## Gallus gallus Serine/threonine-protein phosphatase (PPP1CA) [A0A1D5P888]

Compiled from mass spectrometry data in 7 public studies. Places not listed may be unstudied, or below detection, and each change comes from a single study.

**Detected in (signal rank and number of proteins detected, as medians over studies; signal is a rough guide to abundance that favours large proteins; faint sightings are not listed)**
• DT40 cells — no. 210 of 4100 (1 study)
• brain — no. 410 of 6300 (1 study)
• breast muscle — no. 200 of 1300 (1 study)
• midbrain — no. 670 of 5800 (1 study)
• chondrogenic micromass culture — no. 710 of 5900 (1 study)
• liver — no. 1100 of 5300 (1 study)
• bursa of Fabricius (Gallus gallus with Reticuloendotheliosis virus) — no. 1900 of 5600 (1 study)

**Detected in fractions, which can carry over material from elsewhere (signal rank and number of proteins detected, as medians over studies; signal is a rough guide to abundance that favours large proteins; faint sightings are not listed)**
• DT40 cells, chromatin — no. 140 of 4200 (1 study)